## tep-1 – TEP (ThiolEster containing Protein) in Caenorhabditis elegans [O46015]

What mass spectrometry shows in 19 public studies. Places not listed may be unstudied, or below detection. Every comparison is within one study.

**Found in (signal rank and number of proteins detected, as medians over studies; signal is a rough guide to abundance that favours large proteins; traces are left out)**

adult worm — rank 300 of 1900 (1 study)
young adult — rank 1600 of 5200 (2 studies)
whole worm — rank 860 of 1400 (1 study)
whole organism — rank 1700 of 3800 (5 studies, 1500 to 2600)
dauer larva — rank 1600 of 3100 (1 study)
whole animal — rank 2600 of 4700 (4 studies, 870 to 3000)
whole body — rank 2800 of 5100 (3 studies, 2400 to 3500)

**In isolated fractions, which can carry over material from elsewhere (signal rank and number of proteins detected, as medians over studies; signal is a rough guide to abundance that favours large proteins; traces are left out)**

whole-animal lysate, soluble fraction — rank 570 of 4000 (1 study)

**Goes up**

adult day 10 vs adult day 1 [single whole adult Caenorhabditis elegans worms]: 100-fold (n=10)
adult day 5 vs adult day 1 [single whole adult Caenorhabditis elegans worms]: 42-fold (n=11)
adult day 10 vs adult day 5 [single whole adult Caenorhabditis elegans worms]: 2.4-fold (n=10)
day 6 vs day 0, wild type [insoluble protein aggregates from Caenorhabditis elegans]: 18-fold (n=3)
ufd-3 mutant vs wild type [whole Caenorhabditis elegans worms]: 1.8-fold (n=3)
added Sip1 vs no added chaperone [insoluble fraction of lysate from non-synchronized hsp-17 deletion Caenorhabditis elegans heated at 37 °C]: 3.2-fold (n=4)
day 5 vs day 1 of adulthood, wild type [whole adult C. elegans worms]: 4.2-fold (n=4)
day 15 vs day 1 of adulthood, wild type [whole adult C. elegans worms]: 10-fold (n=4)
adult day 12 vs adult day 2, both control RNAi [whole adult Caenorhabditis elegans worms fed E. coli HT115]: 4-fold (n=5)
200 µg/mL silica nanoparticles vs water mock control [whole 4-day-old adult Caenorhabditis elegans EG1285 unc-47p::GFP GABAergic reporter worms]: 1.7-fold (n=6)
cisplatin (300 ug/ml, 6 h) vs untreated [1-day-old adult Caenorhabditis elegans wild-type worms]: 1.3-fold (n=4)

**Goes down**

mobility class C vs mobility class A [single whole aged Caenorhabditis elegans worms]: 2.5-fold (n=10)
mobility class C vs mobility class B [single whole aged Caenorhabditis elegans worms]: 2.3-fold (n=10)
L3 larvae (exiting dauer) vs dauer larvae [whole daf-2(e1370) mutant Caenorhabditis elegans larvae]: 3.6-fold (n=3)
added Hsp16.2 vs no added chaperone [insoluble fraction of lysate from non-synchronized hsp-17 deletion Caenorhabditis elegans heated at 37 °C]: 1.9-fold (n=4)